# lexA – LexA repressor in Mycobacterium tuberculosis

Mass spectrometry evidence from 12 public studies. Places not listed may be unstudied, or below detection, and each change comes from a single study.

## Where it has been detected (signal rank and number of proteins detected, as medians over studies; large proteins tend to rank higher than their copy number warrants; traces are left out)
• cultured cells [no. 640 of 2000 (11 studies, middle half 520 to 650)]

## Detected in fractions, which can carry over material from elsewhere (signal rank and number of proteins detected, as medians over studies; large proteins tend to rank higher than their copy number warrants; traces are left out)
• cultured cells, culture medium [no. 41 of 730 (1 study)]

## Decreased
• corramycin (0.125x MIC, 5 d) vs DMSO — Mycobacterium tuberculosis H37Ra cells grown in 7H9 medium with OADC — 3.9× (n=4)
• acid stress pH 4.5 vs pH 6.5 — culture filtrate of Mycobacterium tuberculosis clinical isolate S169 cultures — 3.3× (n=3)